Arabidopsis thaliana ABCA2 ABC transporter A family member 2

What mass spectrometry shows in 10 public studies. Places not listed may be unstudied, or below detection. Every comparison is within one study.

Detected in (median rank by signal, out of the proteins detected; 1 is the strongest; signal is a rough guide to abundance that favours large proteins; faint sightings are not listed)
* root | #2400 of 6600 (5 studies, 1500 to 3000)
* seed | #4000 of 7800 (1 study)

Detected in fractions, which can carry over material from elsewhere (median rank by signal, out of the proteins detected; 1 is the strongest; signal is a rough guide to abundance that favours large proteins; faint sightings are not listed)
* cultured cells, clathrin-coated vesicles | #160 of 3400 (1 study)
* root, plasma membrane | #280 of 4800 (1 study)

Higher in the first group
* nitrogen starvation vs control with nitrogen, in atg5 knockout, in Arabidopsis thaliana plants: quantified only in atg5 N starvation (n=4)
* nitrogen starvation vs control with nitrogen, in atg8 nine-gene mutant, in Arabidopsis thaliana plants: 4.9× (n=4)

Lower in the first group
* 10 mM KNO3 vs 1 mM KNO3, in Col-0 wild type, in roots of 11-day-old Arabidopsis thaliana seedlings: 1.9× (n=4)
* 10 mM KNO3 vs 1 mM KNO3, in nlp7 mutant, in roots of 11-day-old Arabidopsis thaliana seedlings: 1.8× (n=4)
* 10 mM KNO3 vs 1 mM KNO3, in anac mutant, in roots of 11-day-old Arabidopsis thaliana seedlings: 3.3× (n=3)

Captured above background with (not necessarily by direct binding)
* CASP1-TurboID vs cytosolic TurboID, in streptavidin pull-downs from roots of Arabidopsis thaliana seedlings fed biotin: quantified only in CASP1-TurboID (n=3)